**mrps-18.c (Mitochondrial Ribosomal Protein, Small) in Caenorhabditis elegans**

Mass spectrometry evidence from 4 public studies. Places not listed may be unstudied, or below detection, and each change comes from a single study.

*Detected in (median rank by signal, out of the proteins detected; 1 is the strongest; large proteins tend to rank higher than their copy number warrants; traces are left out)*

young adult: no. 1900 of 4900 (1 study)
gonad: no. 1700 of 2500 (1 study)
whole animal: no. 2600 of 5200 (2 studies)

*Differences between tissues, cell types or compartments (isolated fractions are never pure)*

Caenorhabditis elegans | gonad vs intestine, tissue pooled from five worms | 3.5x higher (n=4)